Protein abundance in immature leaf rolls of sugarcane cultivar SP80-3280 (1 to 204 of 1633)

Immature leaf rolls were taken from two-month-old sugarcane plants (Saccharum hybrid cultivar SP80-3280) after the outer mature leaves were removed. This is the starting tissue, before culture, from which slices are cut and placed on medium containing the synthetic auxin 2,4-D to induce embryogenic callus. Proteins were identified against the genome of the sugarcane ancestor Saccharum spontaneum.

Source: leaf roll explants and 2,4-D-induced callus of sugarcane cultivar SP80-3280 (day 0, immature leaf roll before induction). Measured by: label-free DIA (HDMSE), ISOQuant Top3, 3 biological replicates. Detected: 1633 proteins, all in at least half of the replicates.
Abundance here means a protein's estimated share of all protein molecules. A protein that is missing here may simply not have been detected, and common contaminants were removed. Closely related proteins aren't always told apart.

1. Sspon.01G0052180-1C (L-ascorbate peroxidase 1, cytosolic): 0.79%
2. Sspon.02G0031860-4D (5-methyltetrahydropteroyltriglutamate--homocysteine methyltransferase 1): 0.75%
3. Sspon.02G0001740-1P (histone H2B.1): 0.67%
4. Sspon.06G0012300-2B (glyceraldehyde-3-phosphate dehydrogenase 1, cytosolic): 0.67%
5. Sspon.07G0025830-1B (germin-like protein 8-14): 0.64%
6. Sspon.01G0019480-1A (malate dehydrogenase, cytoplasmic): 0.63%
7. Sspon.01G0008860-2P (ricin B-like lectin R40C1): 0.6%
8. Sspon.02G0008140-1A (elongation factor 1-alpha): 0.58%
9. Sspon.01G0011850-1T (sucrose synthase 2): 0.55%
10. Sspon.06G0012930-1A (fructokinase-2): 0.48%
11. Sspon.02G0011960-3C (heat shock protein 81-1): 0.47%
12. Sspon.04G0016470-1A (peptidyl-prolyl cis-trans isomerase): 0.46%
13. Sspon.03G0005720-1A (glutathione S-transferase 1): 0.45%
14. Sspon.04G0017410-1A (Phosphoglycerate kinase, cytosolic): 0.44%
15. Sspon.01G0047700-1P (elongation factor 2): 0.44%
16. Sspon.01G0049620-1B (UDP-glucose 6-dehydrogenase 5): 0.42%
17. Sspon.01G0048350-1B (predicted protein): 0.42%
18. Sspon.04G0011250-1A (Peptidyl-prolyl cis-trans isomerase): 0.41%
19. Sspon.07G0023530-1B (tubulin alpha-1 chain): 0.39%
20. Sspon.01G0008490-1P (putative EF-hand domain-containing protein): 0.39%
21. Sspon.07G0002670-2B (Guanine nucleotide-binding protein subunit beta-like protein A): 0.38%
22. Sspon.03G0008800-1P (ATP synthase subunit beta, mitochondrial): 0.36%
23. Sspon.03G0020430-1A (triosephosphate isomerase, cytosolic): 0.36%
24. Sspon.07G0033790-2D (enolase 2): 0.36%
25. Sspon.02G0049650-1C (ubiquitin-NEDD8-like protein RUB1): 0.35%
26. Sspon.06G0010980-1A (caffeic acid 3-O-methyltransferase): 0.35%
27. Sspon.02G0054580-1C (unnamed protein product): 0.35%
28. Sspon.03G0000790-2C (fructose-bisphosphate aldolase, cytoplasmic isozyme): 0.35%
29. Sspon.06G0024260-1B (60S acidic ribosomal protein P0): 0.35%
30. Sspon.06G0006090-2B (14-3-3-like protein GF14-C): 0.35%
31. Sspon.01G0022960-1A (probable UDP-arabinopyranose mutase 1): 0.34%
32. Sspon.02G0029080-1A (Osmotin-like protein): 0.32%
33. Sspon.07G0033790-1C (enolase 2): 0.32%
34. Sspon.04G0008080-2B (adenosine kinase 2): 0.31%
35. Sspon.01G0052050-1C (trifunctional UDP-glucose 4,6-dehydratase/UDP-4-keto-6-deoxy-D-glucose 3,5-epimerase/UDP-4-keto-L-rhamnose-reductase RHM1): 0.31%
36. Sspon.06G0013840-1A (Adenosylhomocysteinase): 0.3%
37. Sspon.02G0029090-3C (heat shock cognate 70 kDa protein 2): 0.3%
38. Sspon.06G0010980-2B (caffeic acid 3-O-Methyltransferase): 0.3%
39. Sspon.01G0001970-1A (glutathione S-transferase F11): 0.29%
40. Sspon.06G0009730-1A (lactoylglutathione lyase): 0.29%
41. Sspon.01G0062670-1D (ADP-ribosylation factor): 0.29%
42. Sspon.01G0011020-1A (Non-specific lipid transfer protein-like 1): 0.29%
43. Sspon.07G0015180-2B (glutathione S-transferase DHAR2): 0.28%
44. Sspon.04G0008050-1A (phenylalanine ammonia-lyase): 0.28%
45. Sspon.06G0020090-1B (nascent polypeptide-associated complex subunit alpha-like protein 1): 0.28%
46. Sspon.06G0009750-1A (polyphenol oxidase I, chloroplastic-like): 0.28%
47. Sspon.03G0003060-2C (Osmotin-like protein): 0.27%
48. Sspon.01G0032460-2B (salt tolerance protein): 0.27%
49. Sspon.01G0033080-1A (histone H2A-like): 0.26%
50. Sspon.04G0021340-4D (luminal-binding protein): 0.26%
51. Sspon.05G0018830-1A (actin-7): 0.26%
52. Sspon.01G0014210-1A (nucleoside diphosphate kinase 1): 0.26%
53. Sspon.08G0030160-1D (putative transcription factor Hap3/NF-YB family): 0.26%
54. Sspon.08G0020280-1B (elongation factor 1-gamma 3): 0.25%
55. Sspon.04G0005750-1A (60S ribosomal protein L12-1): 0.25%
56. Sspon.02G0022460-1A (40S ribosomal protein S2-3): 0.25%
57. Sspon.04G0004050-2B (glutamine synthetase cytosolic isozyme 1-1): 0.25%
58. Sspon.01G0001990-1A (Glutathione S-transferase F8, chloroplastic): 0.25%
59. Sspon.01G0047190-1B (40S ribosomal protein S19): 0.25%
60. Sspon.01G0001930-1A (40S ribosomal protein SA): 0.25%
61. Sspon.02G0001850-1A (Aspartyl protease 25): 0.25%
62. Sspon.07G0018170-1A (non-specific lipid-transfer protein 3-like): 0.24%
63. Sspon.02G0008850-1A (unnamed protein product): 0.24%
64. Sspon.04G0012290-2B (fructose-bisphosphate aldolase 1, cytoplasmic): 0.24%
65. Sspon.02G0019440-1A (aquaporin PIP2-1): 0.24%
66. Sspon.01G0023150-3D (UDP-glucose 6-dehydrogenase 2): 0.24%
67. Sspon.05G0007010-1A (phenylalanine ammonia-lyase): 0.24%
68. Sspon.06G0010630-1A (40S ribosomal protein S3-3): 0.23%
69. Sspon.03G0016270-2B (Tubulin beta-2 chain): 0.23%
70. Sspon.02G0023270-1A (Thioredoxin H-type): 0.22%
71. Sspon.08G0024210-1B (6-phosphogluconate dehydrogenase, decarboxylating 1): 0.22%
72. Sspon.07G0000910-1A (Thioredoxin H-type): 0.22%
73. Sspon.06G0009750-2B (polyphenol oxidase I, chloroplastic-like): 0.22%
74. Sspon.01G0026900-1A (NADH dehydrogenase [ubiquinone] iron-sulfur protein 1, mitochondrial): 0.22%
75. Sspon.03G0003670-4D (nonspecific lipid-transfer protein precursor): 0.22%
76. Sspon.02G0008310-1T (UDP-glucose pyrophosphorylase2): 0.21%
77. Sspon.05G0017460-2B (protein disulfide-isomerase): 0.21%
78. Sspon.01G0029070-1A (tubulin alpha-3 chain): 0.21%
79. Sspon.06G0013830-2B (Serine hydroxymethyltransferase 4): 0.21%
80. Sspon.03G0018310-2B (isoflavone reductase homolog IRL): 0.21%
81. Sspon.05G0009790-1A (14-3-3-like protein GF14-6): 0.21%
82. Sspon.03G0027440-1B (glutathione S-transferase 3): 0.21%
83. Sspon.07G0003280-2B (mitochondrial outer membrane protein porin 2-like): 0.21%
84. Sspon.01G0037240-3D (40S ribosomal protein S20-2-like): 0.2%
85. Sspon.01G0004730-1A (aspartyl protease 25): 0.2%
86. Sspon.02G0054570-2D (unnamed protein product): 0.2%
87. Sspon.04G0007750-1A (proteasome subunit alpha type-2): 0.2%
88. Sspon.05G0009790-4D (14-3-3-like protein GF14-6): 0.2%
89. Sspon.07G0009240-1A (elongation factor 1-alpha): 0.2%
90. Sspon.02G0034040-1B (elongation factor 1-delta 1): 0.2%
91. Sspon.07G0033940-1C (fasciclin-like arabinogalactan protein 6): 0.2%
92. Sspon.01G0025420-1A (proteasome subunit beta type-2): 0.19%
93. Sspon.01G0057070-1C (CBS domain-containing protein CBSX3, mitochondrial): 0.19%
94. Sspon.03G0010040-1A (cytosolic isocitrate dehydrogenase): 0.19%
95. Sspon.04G0002890-2B (2-Cys peroxiredoxin BAS1, chloroplastic): 0.19%
96. Sspon.06G0023250-1B (polyphenol oxidase I, chloroplastic-like): 0.19%
97. Sspon.02G0021530-2B (calreticulin): 0.19%
98. Sspon.02G0008310-1A (UDP-glucose pyrophosphorylase2): 0.19%
99. Sspon.05G0012190-1A (calnexin homolog): 0.19%
100. Sspon.06G0002400-3D (auxin-induced in root cultures protein 12-like): 0.19%
101. Sspon.03G0027260-1B (6-phosphogluconate dehydrogenase, decarboxylating 1): 0.19%
102. Sspon.02G0023950-2B (ML domain protein): 0.19%
103. Sspon.02G0053370-2D (methyl-CpG-binding domain-containing protein 11-like): 0.19%
104. Sspon.01G0006220-1A (ATP synthase subunit gamma, mitochondrial): 0.19%
105. Sspon.08G0014800-1A (profilin LP04): 0.18%
106. Sspon.03G0010210-1P (malate dehydrogenase, mitochondrial-like): 0.18%
107. Sspon.01G0004450-1A (proteasome subunit alpha type-6): 0.18%
108. Sspon.01G0021730-2B (heat shock 70 kDa protein, mitochondrial-like): 0.18%
109. Sspon.01G0009830-2B (superoxide dismutase): 0.18%
110. Sspon.02G0037250-1B (triosephosphate isomerase, chloroplastic): 0.18%
111. Sspon.01G0024520-1P (5-methyltetrahydropteroyltriglutamate--homocysteine methyltransferase 1): 0.18%
112. Sspon.08G0007100-2B (V-type proton ATPase subunit B 1): 0.17%
113. Sspon.05G0011390-1A (40S ribosomal protein S10-1): 0.17%
114. Sspon.02G0021670-3C (ricin-like): 0.17%
115. Sspon.06G0003220-1A (14-3-3-like protein GF14-C): 0.17%
116. Sspon.01G0027140-2C (Actin-1): 0.17%
117. Sspon.01G0002000-2D (glutathione S-transferase F8, chloroplastic-like): 0.17%
118. Sspon.04G0017410-1P (phosphoglycerate kinase, cytosolic): 0.17%
119. Sspon.03G0003870-2C (ubiquitin-conjugating enzyme E2-17 kDa-like): 0.17%
120. Sspon.01G0007630-2C (tubulin alpha-2 chain): 0.17%
121. Sspon.01G0024520-3C (5-methyltetrahydropteroyltriglutamate--homocysteine methyltransferase 1): 0.17%
122. Sspon.04G0022930-3D (ADP,ATP carrier protein 2, mitochondrial): 0.17%
123. Sspon.01G0026860-2D (phosphoglucomutase, cytoplasmic 2): 0.17%
124. Sspon.04G0016490-1A (glycine-rich protein 2): 0.17%
125. Sspon.08G0016380-1A (histone H3.3): 0.17%
126. Sspon.05G0004990-1A (fasciclin-like arabinogalactan protein 8): 0.16%
127. Sspon.02G0000380-1A (L-ascorbate peroxidase 2, cytosolic): 0.16%
128. Sspon.01G0000510-1A (transcription factor): 0.16%
129. Sspon.04G0012460-1A (co-chaperone protein SBA1): 0.16%
130. Sspon.01G0009630-1A (40S ribosomal protein S21): 0.16%
131. Sspon.07G0018110-4D (probable chalcone--flavonone isomerase 3): 0.16%
132. Sspon.03G0011410-1A (peroxiredoxin-2C): 0.16%
133. Sspon.01G0050940-1C (40S ribosomal protein S28): 0.16%
134. Sspon.07G0018170-2B (non-specific lipid-transfer protein 3-like): 0.16%
135. Sspon.02G0018830-2P (Structure and catalytic mechanism of monodehydroascorbate reductase, MDHAR, from Oryza sativa L. japonica): 0.16%
136. Sspon.05G0020680-3P (probable apyrase 3): 0.16%
137. Sspon.03G0005770-1A (probable indole-3-acetic acid-amido synthetase GH3.2): 0.16%
138. Sspon.06G0009750-3C (polyphenol oxidase I, chloroplastic-like): 0.16%
139. Sspon.04G0030010-1B (translationally-controlled tumor protein homolog): 0.16%
140. Sspon.04G0001130-2C (proliferating cell nuclear antigen): 0.16%
141. Sspon.01G0010410-1P (chaperonin): 0.16%
142. Sspon.02G0016020-1A (mitochondrial outer membrane protein porin 1): 0.16%
143. Sspon.02G0031860-3C (methionine synthase): 0.16%
144. Sspon.02G0007140-1A (ras-related protein RABH1b): 0.15%
145. Sspon.02G0010910-1A (proteasome subunit beta type-1): 0.15%
146. Sspon.01G0002980-1A (cell division control protein 48 homolog E): 0.15%
147. Sspon.08G0007670-1A (60S ribosomal protein L11): 0.15%
148. Sspon.01G0006110-1A (probable mitochondrial-processing peptidase subunit beta, mitochondrial): 0.15%
149. Sspon.03G0021880-2B (phospholipase D alpha 1): 0.15%
150. Sspon.02G0042000-1B (40S ribosomal protein S18): 0.15%
151. Sspon.01G0009440-1A (60S ribosomal protein L22-2): 0.15%
152. Sspon.04G0008860-1A (Glyceraldehyde-3-phosphate dehydrogenase 3, cytosolic): 0.15%
153. Sspon.07G0018130-2C (phospholipid transfer protein 1): 0.15%
154. Sspon.08G0022540-2C (sucrose synthase 1): 0.15%
155. Sspon.03G0034420-1B (ATP-citrate synthase beta chain protein 1): 0.15%
156. Sspon.05G0036590-1C (Clathrin heavy chain 2 -like protein): 0.15%
157. Sspon.02G0001640-1A (elongation factor 1-beta): 0.15%
158. Sspon.03G0008800-2B (65-kDa microtubule-associated protein 3): 0.15%
159. Sspon.04G0018470-2B (eukaryotic initiation factor 4A-3): 0.15%
160. Sspon.01G0019080-1A (chaperonin CPN60-2, mitochondrial): 0.15%
161. Sspon.01G0005520-1A (40S ribosomal protein S3a): 0.15%
162. Sspon.04G0006840-1T (14 kDa proline-rich protein DC2.15-like): 0.15%
163. Sspon.06G0025370-1B (14-3-3-like protein GF14-D): 0.15%
164. Sspon.02G0028800-1A (ATP-citrate synthase alpha chain protein 3): 0.15%
165. Sspon.07G0016040-1A (actin-97): 0.15%
166. Sspon.08G0001270-3C (endoplasmin homolog): 0.14%
167. Sspon.03G0000100-1A (transaldolase isoform X1): 0.14%
168. Sspon.02G0009630-1A (probable 6-phosphogluconolactonase 4, chloroplastic): 0.14%
169. Sspon.03G0019770-1P (16.9 kDa class I heat shock protein 1): 0.14%
170. Sspon.03G0024840-3C (40S ribosomal protein S15a-1-like): 0.14%
171. Sspon.06G0006110-3C (HMG-Y-related protein A): 0.14%
172. Sspon.05G0027810-1B (heat shock protein 82): 0.14%
173. Sspon.07G0024880-1B (superoxide dismutase): 0.14%
174. Sspon.03G0010130-1P (ketol-acid reductoisomerase, chloroplastic): 0.14%
175. Sspon.01G0052010-1C (heat shock cognate 70 kDa protein-like): 0.14%
176. Sspon.04G0013260-2B (plasma membrane-associated cation-binding protein 1): 0.14%
177. Sspon.05G0002190-1P (D-3-phosphoglycerate dehydrogenase 3, chloroplastic-like): 0.14%
178. Sspon.08G0003570-3C (40S ribosomal protein S14): 0.13%
179. Sspon.07G0008450-2P (alpha/beta-Hydrolases superfamily protein): 0.13%
180. Sspon.06G0010700-1A (acyl-CoA-binding protein): 0.13%
181. Sspon.01G0021190-1A (actin-2): 0.13%
182. Sspon.03G0015850-2P (S-adenosylmethionine synthase 1): 0.13%
183. Sspon.01G0028210-1A (probable histone H2A variant 3): 0.13%
184. Sspon.01G0040510-1P (protein SPIRAL1-like 1): 0.13%
185. Sspon.02G0021670-1A (ricin-like): 0.13%
186. Sspon.08G0012290-1A (40S ribosomal protein S17-4): 0.13%
187. Sspon.04G0001610-1A (leucine aminopeptidase 2, chloroplastic): 0.13%
188. Sspon.05G0003770-1A (60S ribosomal protein L7-3-like): 0.13%
189. Sspon.05G0024110-1B (cortical cell-delineating protein precursor): 0.13%
190. Sspon.04G0012290-3C (fructose-bisphosphate aldolase 1, cytoplasmic): 0.13%
191. Sspon.04G0030010-2C (translationally-controlled tumor protein): 0.13%
192. Sspon.06G0023260-1B (putative aconitate hydratase, cytoplasmic): 0.13%
193. Sspon.07G0004060-1A (chaperone protein ClpB1): 0.13%
194. Sspon.06G0004770-1A (ATP synthase subunit d, mitochondrial): 0.13%
195. Sspon.01G0027630-1A (tubulin alpha-1 chain): 0.13%
196. Sspon.03G0017970-2B (Monocopper oxidase-like protein SKU5): 0.13%
197. Sspon.02G0023390-1A (60S ribosomal protein L4-1): 0.13%
198. Sspon.07G0001660-1A (T-complex protein 1 subunit theta): 0.13%
199. Sspon.01G0002910-3C (proteasome subunit alpha type-5): 0.13%
200. Sspon.04G0005220-1A (ATP synthase subunit O, mitochondrial): 0.12%
201. Sspon.03G0022430-2B (17.5 kDa class II heat shock protein-like): 0.12%
202. Sspon.07G0037910-1D (GTP-binding nuclear protein Ran-2): 0.12%
203. Sspon.07G0018180-1A (phospholipid transfer protein 1): 0.12%
204. Sspon.06G0001370-1A (fasciclin-like arabinogalactan protein 7): 0.12%

Cytosolic glycolytic enzymes, translation elongation factors, sucrose synthase and fructokinase are near the top, as are enzymes that build cell-wall precursors such as UDP-glucose dehydrogenase and UDP-arabinopyranose mutase, and the lignin enzymes caffeic acid O-methyltransferase and phenylalanine ammonia-lyase. Light-harvesting and Rubisco proteins do not rank among the most abundant, which fits the pale, largely non-photosynthetic inner leaf roll.